# PRA1A2 – PRA1 family protein A2 in Arabidopsis thaliana

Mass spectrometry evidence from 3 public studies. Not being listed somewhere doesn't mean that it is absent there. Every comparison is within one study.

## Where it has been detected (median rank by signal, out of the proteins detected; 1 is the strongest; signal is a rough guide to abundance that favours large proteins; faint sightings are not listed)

seed	rank 3500 of 7800 (1 study)

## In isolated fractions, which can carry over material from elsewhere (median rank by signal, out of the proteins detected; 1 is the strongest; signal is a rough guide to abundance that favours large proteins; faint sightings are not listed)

seed, monosomes	rank 1600 of 6300 (1 study)

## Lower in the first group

nitrogen starvation vs control with nitrogen, in atg5 knockout [Arabidopsis thaliana plants]: quantified only in atg5 control (n=4)